**Ubiquitination sites in epididymal white adipose tissue of high-fat-diet obese versus chow-fed lean male mice**

Male C57BL/6J mice were fed a 60% fat diet or a 10% fat control diet for 8 weeks from 4 weeks of age, and their epididymal (visceral) fat was collected after saline perfusion. Tryptic peptides carrying the di-glycine remnant that ubiquitin leaves on lysine were enriched with an anti-K-ε-GG antibody and quantified label-free. Each site's signal reflects both how much of the protein is present and how often that lysine is ubiquitinated.

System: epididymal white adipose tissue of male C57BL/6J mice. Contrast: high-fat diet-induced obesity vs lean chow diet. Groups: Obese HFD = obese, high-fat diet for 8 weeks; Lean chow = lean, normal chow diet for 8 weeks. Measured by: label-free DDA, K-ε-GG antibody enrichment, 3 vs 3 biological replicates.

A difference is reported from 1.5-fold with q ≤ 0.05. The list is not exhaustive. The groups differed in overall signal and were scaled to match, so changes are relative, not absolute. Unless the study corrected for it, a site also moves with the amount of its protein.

Of 439 ubiquitination (K-GG remnant) sites tested, 11 were higher and 8 lower in “Obese HFD” than in “Lean chow”.

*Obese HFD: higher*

| symbol | residue | accession | fold change | same direction in | q |
| --- | --- | --- | --- | --- | --- |
| Steap4 | K467 | Q923B6 | 15-fold | 3/3 | 0.008 |
| Rps10 | K138 | P63325 | 13-fold | 2/2 | 0.009 |
| Slc36a2 | K26 | Q8BHK3 | 4.3-fold | 3/3 | 0.009 |
| Peg10 | K303 | Q7TN75 | 3.5-fold | 2/2 | 0.04 |
| Pip5k1a | K88 | P70182 | 3-fold | 3/3 | 0.02 |
| Hsd17b4 | K68 | P51660 | 3-fold | 3/3 | 0.04 |
| Epb41l2 | K166 | O70318 | 2.7-fold | 3/3 | 0.04 |
| Npr3 | K520 | P70180 | 2.5-fold | 3/3 | 0.03 |
| Slc1a5 | K549 | P51912 | 2.5-fold | 3/3 | 0.05 |
| Efr3a | K369 | Q8BG67 | 2.4-fold | 3/3 | 0.03 |
| Vim | K139 | P20152 | 1.9-fold | 3/3 | 0.05 |

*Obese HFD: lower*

| symbol | site | accession | fold change | same direction in | q |
| --- | --- | --- | --- | --- | --- |
| Thbd | K555 | P15306 | 4.5-fold | 2/2 | 0.03 |
| Ahcy | K166 | P50247 | 4.3-fold | 2/2 | 0.03 |
| Tubb4b | K58 | P68372 | 2.5-fold | 3/3 | 0.04 |
| Acly | K4 | Q91V92 | 2.4-fold | 2/2 | 0.05 |
| Fasn | K1071 | P19096 | 2.3-fold | 3/3 | 0.03 |
| Tubb4b | K324 | P68372 | 2.1-fold | 3/3 | 0.05 |
| Hspa8 | K56 | P63017 | 1.9-fold | 3/3 | 0.04 |
| H2bc4 | K121 | Q6ZWY9 | 1.9-fold | 3/3 | 0.04 |

The metalloreductase STEAP4, at K467, shows the largest rise in obese fat, alongside sites on amino acid transporters (Slc36a2, Slc1a5) and the natriuretic peptide clearance receptor Npr3. Sites on the lipogenic enzymes ATP-citrate synthase and fatty acid synthase fall, which may partly reflect lower amounts of these proteins under a high-fat diet rather than altered ubiquitination, because site intensities are not adjusted for protein level. Each sample was a pool of tissue from three mice.